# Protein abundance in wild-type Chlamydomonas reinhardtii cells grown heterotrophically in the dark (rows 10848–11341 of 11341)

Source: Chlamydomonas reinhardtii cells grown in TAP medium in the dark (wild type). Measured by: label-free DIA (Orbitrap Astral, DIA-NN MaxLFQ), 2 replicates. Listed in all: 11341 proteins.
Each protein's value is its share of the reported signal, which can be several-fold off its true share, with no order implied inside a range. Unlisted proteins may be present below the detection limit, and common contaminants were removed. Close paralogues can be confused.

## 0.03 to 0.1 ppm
Gene	Name
CHLRE_01g000100v5	Uncharacterized protein
CHLRE_01g003700v5	SprT-like domain-containing protein
CHLRE_01g007000v5	ABC transporter domain-containing protein
CHLRE_01g007100v5	Uncharacterized protein
CHLRE_01g009200v5	MATH domain-containing protein
CHLRE_01g011250v5	Uncharacterized protein
CHLRE_01g012400v5	EamA domain-containing protein
CHLRE_01g014400v5	EamA domain-containing protein
CHLRE_01g022400v5	J domain-containing protein
CHLRE_01g023400v5	LMBR1-like membrane protein
CHLRE_01g025850v5	Inositol oxygenase
CHLRE_01g029250v5	Phenylalanine 4-monooxygenase, chloroplastic
CHLRE_01g032100v5	Uncharacterized protein
CHLRE_01g036500v5	Uncharacterized protein
CHLRE_01g036650v5	Protein kinase domain-containing protein
CHLRE_01g036900v5	Protein kinase domain-containing protein
CHLRE_01g041351v5	E2F-associated phosphoprotein
CHLRE_01g048300v5	Uncharacterized protein
CHLRE_01g055151v5	Uncharacterized protein
CHLRE_02g073450v5	Uncharacterized protein
CHLRE_02g076700v5	Uncharacterized protein
CHLRE_02g079250v5	Uncharacterized protein
CHLRE_02g080100v5	Metallo-beta-lactamase domain-containing protein
CHLRE_02g094050v5	Uncharacterized protein
CHLRE_02g101700v5	Uncharacterized protein
CHLRE_02g106650v5	Non-specific serine/threonine protein kinase
CHLRE_02g115750v5	glycerophosphodiester phosphodiesterase
CHLRE_02g116100v5	Pherophorin domain-containing protein
CHLRE_03g155900v5	Uncharacterized protein
CHLRE_03g171424v5	Uncharacterized protein
CHLRE_03g174476v5	Cyclin-like domain-containing protein
CHLRE_03g182550v5	FAD/NAD(P)-binding domain-containing protein
CHLRE_03g186750v5	Uncharacterized protein
CHLRE_03g187350v5	Tubulin delta chain
CHLRE_03g191100v5	DUF4520 domain-containing protein
CHLRE_03g195900v5	Uncharacterized protein
CHLRE_03g198250v5	Uncharacterized protein
CHLRE_03g200900v5	Uncharacterized protein
CHLRE_03g202337v5	Protein FAM221A
CHLRE_03g203250v5	Uncharacterized protein
CHLRE_03g204017v5	Uncharacterized protein
CHLRE_03g205585v5	Uncharacterized protein
CHLRE_04g217700v5	Protein kinase domain-containing protein
CHLRE_04g223550v5	Uncharacterized protein
CHLRE_04g225500v5	Uncharacterized protein
CHLRE_05g232900v5	FH2 domain-containing protein
CHLRE_06g259550v5	AAA+ ATPase domain-containing protein
CHLRE_06g259750v5	Uncharacterized protein
CHLRE_06g263900v5	Uncharacterized protein
CHLRE_06g266500v5	Uncharacterized protein
CHLRE_06g278177v5	ATP-dependent DNA ligase family profile domain-containing protein
CHLRE_06g278184v5	Uncharacterized protein
CHLRE_06g278250v5	Uncharacterized protein
CHLRE_06g281700v5	Uncharacterized protein
CHLRE_06g281750v5	Chromosome transmission fidelity protein 8
CHLRE_06g288600v5	Uncharacterized protein
CHLRE_06g288908v5	Protein kinase domain-containing protein
CHLRE_06g294050v5	SMCHD1 ribosomal S5 domain-containing protein
CHLRE_06g300350v5	Uncharacterized protein
CHLRE_06g302250v5	Uncharacterized protein
CHLRE_06g303572v5	Glycosyltransferase family 92 protein
CHLRE_06g303900v5	HlyIII-domain-containing protein
CHLRE_06g304150v5	Uncharacterized protein
CHLRE_06g304250v5	RegA
CHLRE_06g310400v5	Uncharacterized protein
CHLRE_07g316350v5	Uncharacterized protein
CHLRE_07g320650v5	GPI mannosyltransferase 2
CHLRE_07g322700v5	Uncharacterized protein
CHLRE_07g325752v5	Uncharacterized protein
CHLRE_07g327226v5	Glycosyl transferase family 1 domain-containing protein
CHLRE_07g329882v5	Cyclic nucleotide-binding domain-containing protein
CHLRE_07g330600v5	Apyrase
CHLRE_07g331350v5	Uncharacterized protein
CHLRE_07g331475v5	N-acetyltransferase domain-containing protein
CHLRE_07g333535v5	Ion transport domain-containing protein
CHLRE_07g334400v5	Exonuclease domain-containing protein
CHLRE_07g336650v5	MutL C-terminal dimerisation domain-containing protein
CHLRE_07g344771v5	phytol kinase
CHLRE_07g352500v5	Uncharacterized protein
CHLRE_07g353100v5	Uncharacterized protein
CHLRE_08g359567v5	Uncharacterized protein
CHLRE_08g361400v5	CRC domain-containing protein
CHLRE_08g364501v5	Uncharacterized protein
CHLRE_08g364550v5	HECT domain-containing protein
CHLRE_08g375600v5	prolyl aminopeptidase
CHLRE_08g384250v5	Protein kinase domain-containing protein
CHLRE_09g387200v5	Guanylate cyclase domain-containing protein
CHLRE_09g387319v5	tRNA-dihydrouridine(47) synthase [NAD(P)(+)]
CHLRE_09g388504v5	Uncharacterized protein
CHLRE_09g389467v5	Uncharacterized protein
CHLRE_09g391500v5	Autophagy-related protein 9
CHLRE_09g395843v5	VWFA domain-containing protein
CHLRE_09g397216v5	Cytochrome P450, CYP711 clan
CHLRE_09g397450v5	FAD/NAD(P)-binding domain-containing protein
CHLRE_09g399050v5	SGNH hydrolase-type esterase domain-containing protein
CHLRE_09g399911v5	CDC20/Fizzy WD40 domain-containing protein
CHLRE_09g401800v5	Protein kinase domain-containing protein
CHLRE_09g403256v5	Uncharacterized protein
CHLRE_09g407950v5	Uncharacterized protein
CHLRE_09g413250v5	Glycosyl transferase CAP10 domain-containing protein
CHLRE_10g420500v5	Ion transport domain-containing protein
CHLRE_10g424700v5	Protein kinase domain-containing protein
CHLRE_10g430650v5	Uncharacterized protein
CHLRE_10g439800v5	Uncharacterized protein
CHLRE_10g445952v5	Uncharacterized protein
CHLRE_10g459100v5	Uncharacterized protein
CHLRE_10g464700v5	Uncharacterized protein
CHLRE_11g467525v5	F-box domain-containing protein
CHLRE_11g467605v5	F-box domain-containing protein
CHLRE_11g467641v5	HTH three-helical bundle domain-containing protein
CHLRE_11g467744v5	Uncharacterized protein
CHLRE_11g469500v5	PAS domain-containing protein
CHLRE_11g477450v5	Protein kinase domain-containing protein
CHLRE_11g481866v5	Uncharacterized protein
CHLRE_12g484450v5	Uncharacterized protein
CHLRE_12g490750v5	Uncharacterized protein
CHLRE_12g493450v5	F-box domain-containing protein
CHLRE_12g503050v5	Beta-Casp domain-containing protein
CHLRE_12g507909v5	Uncharacterized protein
CHLRE_12g512450v5	Uncharacterized protein
CHLRE_12g518400v5	Uncharacterized protein
CHLRE_12g521150v5	Uncharacterized protein
CHLRE_12g529301v5	AMP-dependent synthetase/ligase domain-containing protein
CHLRE_12g532151v5	ERD4-related membrane protein
CHLRE_12g540950v5	Uncharacterized protein
CHLRE_12g541352v5	Partial AB-hydrolase lipase domain-containing protein
CHLRE_12g541650v5	Uncharacterized protein
CHLRE_12g550500v5	Uncharacterized protein
CHLRE_12g555050v5	Crossover junction endonuclease MUS81
CHLRE_12g556803v5	Uncharacterized protein
CHLRE_12g557500v5	Phosphodiesterase
CHLRE_12g558300v5	Protein kinase domain-containing protein
CHLRE_13g572250v5	MADS-box domain-containing protein
CHLRE_13g572800v5	tRNA(Ile)-lysidine synthetase
CHLRE_13g574600v5	Uncharacterized protein
CHLRE_13g582900v5	J domain-containing protein
CHLRE_13g605500v5	2'-5'-oligoadenylate synthetase 1 domain-containing protein
CHLRE_14g610450v5	Uncharacterized protein
CHLRE_14g610750v5	Protein DETOXIFICATION
CHLRE_14g615150v5	WW domain-containing protein
CHLRE_14g619854v5	EGF-like domain-containing protein
CHLRE_14g620050v5	Uncharacterized protein
CHLRE_14g621700v5	Peptidase M11 gametolysin domain-containing protein
CHLRE_14g628850v5	Guanylate cyclase domain-containing protein
CHLRE_14g633450v5	Uncharacterized protein
CHLRE_15g635900v5	Uncharacterized protein
CHLRE_16g648200v5	Cytochrome P450, CYP711 clan
CHLRE_16g651200v5	Uncharacterized protein
CHLRE_16g651250v5	Uncharacterized protein
CHLRE_16g655400v5	Uncharacterized protein
CHLRE_16g657100v5	Uncharacterized protein
CHLRE_16g660300v5	Uncharacterized protein
CHLRE_16g663315v5	Uncharacterized protein
CHLRE_16g672602v5	Protein kinase domain-containing protein
CHLRE_16g674900v5	Protein kinase domain-containing protein
CHLRE_16g681400v5	Uncharacterized protein
CHLRE_16g684022v5	Uncharacterized protein
CHLRE_16g688900v5	Uncharacterized protein
CHLRE_16g689300v5	Protein kinase domain-containing protein
CHLRE_16g692900v5	Uncharacterized protein
CHLRE_16g695400v5	Uncharacterized protein
CHLRE_17g697406v5	Uncharacterized protein
CHLRE_17g699650v5	ditrans,polycis-polyprenyl diphosphate synthase [(2E,6E)-farnesyldiphosphate specific]
CHLRE_17g699700v5	Uncharacterized protein
CHLRE_17g700700v5	F5/8 type C domain-containing protein
CHLRE_17g708500v5	Uncharacterized protein
CHLRE_17g714229v5	Uncharacterized protein
CHLRE_17g725600v5	Glycosyltransferase family 92 protein
CHLRE_17g738500v5	HAUS augmin-like complex subunit 6 N-terminal domain-containing protein
CHLRE_17g745947v5	N-acetyltransferase domain-containing protein
CLPS2	ATP-dependent Clp protease adapter protein CLPS2, chloroplastic
Cre04.g800428_4532.1.p	
Cre06.g800654_4532.1.p	
Cre08.g800893_4532.1.p	
Cre09.g801035_4532.1.p	
Cre10.g801139_4532.1.p	
Cre13.g801572_4532.1.p	
Cre13.g801579_4532.1.p	
Cre14.g801625_4532.1.p	
Cre15.g801726_4532.1.p	
Cre15.g801792_4532.1.p	
Cre17.g802145_4532.1.p	

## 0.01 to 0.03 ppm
Gene	Name
CHLRE_01g004750v5	EF-hand domain-containing protein
CHLRE_01g009731v5	Uncharacterized protein
CHLRE_01g016400v5	Uncharacterized protein
CHLRE_01g023450v5	Uncharacterized protein
CHLRE_01g045825v5	Uncharacterized protein
CHLRE_01g048200v5	AAA+ ATPase domain-containing protein
CHLRE_01g052950v5	DNA repair metallo-beta-lactamase domain-containing protein
CHLRE_01g055600v5	Kinesin motor domain-containing protein
CHLRE_01g056696v5	Uncharacterized protein
CHLRE_02g074050v5	Post-GPI attachment to proteins factor 3
CHLRE_02g084250v5	protein-serine/threonine phosphatase
CHLRE_02g085200v5	G-patch domain-containing protein
CHLRE_02g085350v5	Uncharacterized protein
CHLRE_02g094200v5	Major facilitator superfamily (MFS) profile domain-containing protein
CHLRE_02g094600v5	CUB domain-containing protein
CHLRE_02g096500v5	Uncharacterized protein
CHLRE_02g098950v5	Uncharacterized protein
CHLRE_02g105287v5	G-patch domain-containing protein
CHLRE_02g107700v5	F-box domain-containing protein
CHLRE_02g109850v5	Phosphatidylinositol N-acetylglucosaminyltransferase subunit C
CHLRE_02g111850v5	SAM domain-containing protein
CHLRE_02g114350v5	Uncharacterized protein
CHLRE_02g115600v5	EF-hand domain-containing protein
CHLRE_02g118050v5	Cyclin
CHLRE_02g143850v5	Uncharacterized protein
CHLRE_02g147150v5	Uncharacterized protein
CHLRE_03g158100v5	Methyltransferase domain-containing protein
CHLRE_03g175650v5	Guanylate cyclase domain-containing protein
CHLRE_03g182200v5	Guanylate cyclase domain-containing protein
CHLRE_03g183750v5	FAST kinase leucine-rich domain-containing protein
CHLRE_03g187700v5	Helicase ATP-binding domain-containing protein
CHLRE_03g197600v5	Uncharacterized protein
CHLRE_03g201600v5	Uncharacterized protein
CHLRE_03g206203v5	Uncharacterized protein
CHLRE_03g207601v5	SET domain-containing protein
CHLRE_04g212100v5	BTB domain-containing protein
CHLRE_04g212401v5	UBC core domain-containing protein
CHLRE_04g223350v5	Guanylate cyclase domain-containing protein
CHLRE_04g223750v5	Nuclease associated modular domain-containing protein
CHLRE_05g233850v5	DUF676 domain-containing protein
CHLRE_05g237800v5	Guanylate cyclase domain-containing protein
CHLRE_05g240050v5	Wax synthase domain-containing protein
CHLRE_05g247200v5	Uncharacterized protein
CHLRE_05g247900v5	F-box domain-containing protein
CHLRE_06g262350v5	phytol kinase
CHLRE_06g275400v5	Centromere protein J C-terminal domain-containing protein
CHLRE_06g278156v5	Uncharacterized protein
CHLRE_06g279950v5	Uncharacterized protein
CHLRE_06g281450v5	SRCR domain-containing protein
CHLRE_06g285600v5	RWP-RK domain-containing protein
CHLRE_06g286900v5	Uncharacterized protein
CHLRE_06g289750v5	Uncharacterized protein
CHLRE_06g291450v5	Uncharacterized protein
CHLRE_06g297950v5	Uncharacterized protein
CHLRE_06g306250v5	Uncharacterized protein
CHLRE_06g311250v5	Formin-like protein
CHLRE_06g311500v5	Nucleotide-diphospho-sugar transferase domain-containing protein
CHLRE_07g312150v5	DNA 3'-5' helicase
CHLRE_07g312250v5	UvrD-like helicase ATP-binding domain-containing protein
CHLRE_07g313950v5	Glycosyltransferase
CHLRE_07g319001v5	Uncharacterized protein
CHLRE_07g320850v5	Glycoside hydrolase
CHLRE_07g325731v5	Uncharacterized protein
CHLRE_07g332400v5	Uncharacterized protein
CHLRE_07g334300v5	Ion transport domain-containing protein
CHLRE_07g344500v5	Glycosyl transferase CAP10 domain-containing protein
CHLRE_07g346300v5	phytol kinase
CHLRE_07g350100v5	Strawberry notch AAA domain-containing protein
CHLRE_08g358575v5	Ion transport domain-containing protein
CHLRE_08g366900v5	Uncharacterized protein
CHLRE_08g374750v5	Pherophorin domain-containing protein
CHLRE_08g382100v5	Flagellar associated protein
CHLRE_08g382450v5	Uncharacterized protein
CHLRE_09g389023v5	Uncharacterized protein
CHLRE_09g393654v5	Uncharacterized protein
CHLRE_09g393991v5	GATA-type domain-containing protein
CHLRE_09g395550v5	NYN domain-containing protein
CHLRE_09g396750v5	PKD/Chitinase domain-containing protein
CHLRE_09g400590v5	EF-hand domain-containing protein
CHLRE_09g401589v5	phytol kinase
CHLRE_09g401850v5	Protein kinase domain-containing protein
CHLRE_09g406700v5	Peptidase S8/S53 domain-containing protein
CHLRE_09g409250v5	ceramide glucosyltransferase
CHLRE_09g411050v5	Uncharacterized protein
CHLRE_09g411633v5	TAZ-type domain-containing protein
CHLRE_10g419350v5	Uncharacterized protein
CHLRE_10g420537v5	Uncharacterized protein
CHLRE_10g426900v5	Uncharacterized protein
CHLRE_10g432150v5	Protein kinase domain-containing protein
CHLRE_10g433700v5	Uncharacterized protein
CHLRE_10g444850v5	Ion transport domain-containing protein
CHLRE_10g445850v5	Protein DETOXIFICATION
CHLRE_10g449150v5	Uncharacterized protein
CHLRE_10g452550v5	HORMA domain-containing protein
CHLRE_10g460350v5	Phospholipid/glycerol acyltransferase domain-containing protein
CHLRE_10g466200v5	Cyclin N-terminal domain-containing protein
CHLRE_11g467652v5	Uncharacterized protein
CHLRE_12g485418v5	Uncharacterized protein
CHLRE_12g491000v5	Uncharacterized protein
CHLRE_12g493300v5	Polycystin cation channel PKD1/PKD2 domain-containing protein
CHLRE_12g496400v5	Uncharacterized protein
CHLRE_12g516600v5	Protein kinase domain-containing protein
CHLRE_12g516750v5	Protein kinase domain-containing protein
CHLRE_12g524350v5	Checkpoint protein
CHLRE_12g543300v5	Uncharacterized protein
CHLRE_12g543500v5	PGG domain-containing protein
CHLRE_12g545500v5	EF-hand domain-containing protein
CHLRE_12g550550v5	Guanylate cyclase domain-containing protein
CHLRE_12g555000v5	BZIP domain-containing protein
CHLRE_12g559200v5	Sfi1 spindle body domain-containing protein
CHLRE_13g569900v5	F-box domain-containing protein
CHLRE_13g574350v5	Protein kinase domain-containing protein
CHLRE_13g574850v5	ERD4-related membrane protein
CHLRE_13g575366v5	Uncharacterized protein
CHLRE_13g576050v5	ZIP family transporter
CHLRE_13g583300v5	Uncharacterized protein
CHLRE_13g586100v5	Uncharacterized protein
CHLRE_13g586850v5	Uncharacterized protein
CHLRE_13g590450v5	Uncharacterized protein
CHLRE_14g608900v5	Uncharacterized protein
CHLRE_14g612200v5	Guanylate cyclase domain-containing protein
CHLRE_14g618800v5	phytol kinase
CHLRE_14g620100v5	Uncharacterized protein
CHLRE_14g626800v5	Uncharacterized protein
CHLRE_14g633600v5	Uncharacterized protein
CHLRE_15g636004v5	Uncharacterized protein
CHLRE_15g636650v5	snRNA-activating protein complex subunit 3
CHLRE_16g651100v5	Uncharacterized protein
CHLRE_16g671600v5	SET domain-containing protein
CHLRE_16g676309v5	Protein kinase domain-containing protein
CHLRE_16g677200v5	Uncharacterized protein
CHLRE_16g677920v5	Uncharacterized protein
CHLRE_16g681351v5	Uncharacterized protein
CHLRE_16g681466v5	Uncharacterized protein
CHLRE_16g681657v5	Attractin/MKLN-like beta-propeller domain-containing protein
CHLRE_16g692000v5	Uncharacterized protein
CHLRE_17g720600v5	Voltage-gated Ca2+ channel, alpha subunit
CHLRE_17g725000v5	Uncharacterized protein
CHLRE_17g741150v5	Disease resistance R13L4/SHOC-2-like LRR domain-containing protein
CHLRE_18g748597v5	Uncharacterized protein
Cre05.g800568_4532.1.p	
Cre06.g278200_4532.1.p	
Cre07.g800839_4532.1.p	
Cre07.g800875_4532.1.p	
Cre08.g800947_4532.1.p	
Cre08.g800956_4532.1.p	
Cre10.g801116_4532.1.p	
Cre10.g801182_4532.1.p	
Cre12.g801387_4532.1.p	
Cre13.g801550_4532.1.p	
Cre17.g802046_4532.1.p	
Cre17.g802058_4532.1.p	

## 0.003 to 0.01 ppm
Symbol	Name
CHLRE_01g002227v5	Uncharacterized protein
CHLRE_01g011600v5	RING-type domain-containing protein
CHLRE_01g011800v5	Protein kinase domain-containing protein
CHLRE_01g014100v5	Uncharacterized protein
CHLRE_01g017150v5	Uncharacterized protein
CHLRE_01g033950v5	GRF-type domain-containing protein
CHLRE_01g037250v5	Uncharacterized protein
CHLRE_01g037751v5	SAM domain-containing protein
CHLRE_01g050451v5	Uncharacterized protein
CHLRE_01g054350v5	GIY-YIG domain-containing protein
CHLRE_01g054650v5	Uncharacterized protein
CHLRE_01g057791v5	Uncharacterized protein
CHLRE_01g064362v5	Protein kinase domain-containing protein
CHLRE_02g091950v5	Guanylate cyclase domain-containing protein
CHLRE_02g094150v5	Response regulatory domain-containing protein
CHLRE_02g095058v5	Uncharacterized protein
CHLRE_02g104750v5	Uncharacterized protein
CHLRE_02g112050v5	Uncharacterized protein
CHLRE_02g112250v5	Uncharacterized protein
CHLRE_02g114900v5	RING-type domain-containing protein
CHLRE_02g116800v5	SPRY domain-containing protein
CHLRE_02g146300v5	Ion transport domain-containing protein
CHLRE_03g152000v5	Molybdenum cofactor sulfurase
CHLRE_03g157650v5	SP-RING-type domain-containing protein
CHLRE_03g166700v5	Formin-like protein
CHLRE_03g174400v5	Cysteine dioxygenase
CHLRE_03g175351v5	LysM domain-containing protein
CHLRE_03g186350v5	Phospholipid scramblase
CHLRE_03g195100v5	Uncharacterized protein
CHLRE_03g204913v5	Uncharacterized protein
CHLRE_04g212250v5	Uncharacterized protein
CHLRE_04g216200v5	BHLH domain-containing protein
CHLRE_04g222050v5	Sfi1 spindle body domain-containing protein
CHLRE_04g228300v5	Protein kinase domain-containing protein
CHLRE_05g236750v5	Uncharacterized protein
CHLRE_05g240950v5	Uncharacterized protein
CHLRE_05g241050v5	Uncharacterized protein
CHLRE_06g269200v5	Guanylate cyclase domain-containing protein
CHLRE_06g270000v5	Uncharacterized protein
CHLRE_06g283000v5	Uncharacterized protein
CHLRE_06g287600v5	Uncharacterized protein
CHLRE_06g287850v5	Uncharacterized protein
CHLRE_06g293200v5	Uncharacterized protein
CHLRE_07g317050v5	Ubiquitin-like domain-containing protein
CHLRE_07g325720v5	Guanylate cyclase domain-containing protein
CHLRE_07g327050v5	phytol kinase
CHLRE_07g347900v5	F-box domain-containing protein
CHLRE_07g349900v5	Wax synthase domain-containing protein
CHLRE_07g350000v5	Fungal lipase-type domain-containing protein
CHLRE_07g350800v5	Uncharacterized protein
CHLRE_07g351450v5	BUB1 N-terminal domain-containing protein
CHLRE_07g353250v5	Uncharacterized protein
CHLRE_07g356500v5	Guanylate cyclase domain-containing protein
CHLRE_07g356800v5	Uncharacterized protein
CHLRE_08g366300v5	Uncharacterized protein
CHLRE_08g368200v5	Uncharacterized protein
CHLRE_08g383900v5	RING-type domain-containing protein
CHLRE_09g387900v5	Uncharacterized protein
CHLRE_09g391370v5	Uncharacterized protein
CHLRE_09g399476v5	SAP domain-containing protein
CHLRE_10g445800v5	Uncharacterized protein
CHLRE_10g448200v5	Uncharacterized protein
CHLRE_10g448750v5	Glycosyl transferase CAP10 domain-containing protein
CHLRE_10g450300v5	Ankyrin repeat domain-containing protein
CHLRE_10g451250v5	Guanylate cyclase domain-containing protein
CHLRE_10g453300v5	Uncharacterized protein
CHLRE_11g467604v5	Uncharacterized protein
CHLRE_11g467685v5	Uncharacterized protein
CHLRE_12g493650v5	Uncharacterized protein
CHLRE_12g494200v5	HNH domain-containing protein
CHLRE_12g494252v5	Uncharacterized protein
CHLRE_12g514000v5	Uncharacterized protein
CHLRE_12g526010v5	Uncharacterized protein
CHLRE_12g527918v5	Uncharacterized protein
CHLRE_12g528650v5	Uncharacterized protein
CHLRE_12g530350v5	Zinc transporter
CHLRE_12g530450v5	UBZ4-type domain-containing protein
CHLRE_12g534000v5	Uncharacterized protein
CHLRE_12g542400v5	Uncharacterized protein
CHLRE_12g542550v5	S-acyltransferase
CHLRE_13g570300v5	UBC core domain-containing protein
CHLRE_13g584551v5	Uncharacterized protein
CHLRE_13g607150v5	Guanylate cyclase domain-containing protein
CHLRE_14g610200v5	Uncharacterized protein
CHLRE_14g610801v5	Uncharacterized protein
CHLRE_14g614450v5	Uncharacterized protein
CHLRE_14g618250v5	Uncharacterized protein
CHLRE_14g623750v5	UVR domain-containing protein
CHLRE_14g625350v5	Protein DETOXIFICATION
CHLRE_14g626600v5	phytol kinase
CHLRE_14g627350v5	Uncharacterized protein
CHLRE_14g630600v5	phytol kinase
CHLRE_15g640150v5	Uncharacterized protein
CHLRE_16g653200v5	SET domain-containing protein
CHLRE_16g654950v5	SRCR domain-containing protein
CHLRE_16g664801v5	Peptidase S54 rhomboid domain-containing protein
CHLRE_16g674100v5	Uncharacterized protein
CHLRE_16g676900v5	Uncharacterized protein
CHLRE_16g680200v5	Auxin efflux carrier
CHLRE_17g696450v5	Uncharacterized protein
CHLRE_17g708950v5	WSC domain-containing protein
CHLRE_17g711300v5	Uncharacterized protein
CHLRE_17g714700v5	Uncharacterized protein
CHLRE_17g726950v5	Protein kinase domain-containing protein
CHLRE_17g732750v5	Uncharacterized protein
CHLRE_17g739551v5	Uncharacterized protein
CHLRE_17g739950v5	DNA2/NAM7 helicase-like C-terminal domain-containing protein
Cre12.g801502_4532.1.p	
Cre15.g801711_4532.1.p	
Cre17.g802038_4532.1.p	

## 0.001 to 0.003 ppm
Gene name	Protein
CHLRE_01g035400v5	RING-type domain-containing protein
CHLRE_02g087350v5	Uncharacterized protein
CHLRE_02g097334v5	SAP domain-containing protein
CHLRE_02g098900v5	Uncharacterized protein
CHLRE_03g149550v5	Uncharacterized protein
CHLRE_03g162900v5	Guanylate cyclase domain-containing protein
CHLRE_03g178000v5	Uncharacterized protein
CHLRE_03g184800v5	Apyrase
CHLRE_05g236250v5	Nephrocystin 3-like N-terminal domain-containing protein
CHLRE_06g290050v5	Uncharacterized protein
CHLRE_07g338500v5	MYND-type domain-containing protein
CHLRE_07g354050v5	phytol kinase
CHLRE_08g374850v5	Uncharacterized protein
CHLRE_08g384628v5	phytol kinase
CHLRE_09g391134v5	Uncharacterized protein
CHLRE_09g391400v5	GATA-type domain-containing protein
CHLRE_10g420600v5	TRP C-terminal domain-containing protein
CHLRE_10g421100v5	Separase
CHLRE_10g426550v5	JmjC domain-containing protein
CHLRE_10g444950v5	Uncharacterized protein
CHLRE_11g467623v5	Uncharacterized protein
CHLRE_11g467679v5	HPP transmembrane region domain-containing protein
CHLRE_11g482101v5	Uncharacterized protein
CHLRE_12g518800v5	Uncharacterized protein
CHLRE_12g522650v5	tRNA(Phe) (4-demethylwyosine(37)-C(7)) aminocarboxypropyltransferase
CHLRE_12g554050v5	Uncharacterized protein
CHLRE_13g583050v5	Rieske domain-containing protein
CHLRE_14g608600v5	Uncharacterized protein
CHLRE_14g624450v5	Guanylate cyclase domain-containing protein
CHLRE_16g652600v5	Uncharacterized protein
CHLRE_16g653800v5	RAP domain-containing protein
CHLRE_16g672450v5	Uncharacterized protein
CHLRE_16g676700v5	Rho-GAP domain-containing protein
CHLRE_16g687000v5	Solute carrier family 40 member
CHLRE_16g693900v5	Uncharacterized protein
CHLRE_17g696950v5	Protein kinase domain-containing protein
CHLRE_17g718150v5	Uncharacterized protein
CHLRE_17g737150v5	Uncharacterized protein
CHLRE_17g745397v5	Uncharacterized protein
Cre06.g800706_4532.1.p	

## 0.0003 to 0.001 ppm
Gene name	Name
CHLRE_01g030750v5	Uncharacterized protein
CHLRE_02g108150v5	F-box domain-containing protein
CHLRE_02g110000v5	RING-type domain-containing protein
CHLRE_02g147350v5	Uncharacterized protein
CHLRE_06g299100v5	Uncharacterized protein
CHLRE_07g333850v5	WLM domain-containing protein
CHLRE_08g367700v5	Uncharacterized protein
CHLRE_10g437650v5	Uncharacterized protein
CHLRE_12g514400v5	Uncharacterized protein
CHLRE_16g658725v5	Uncharacterized protein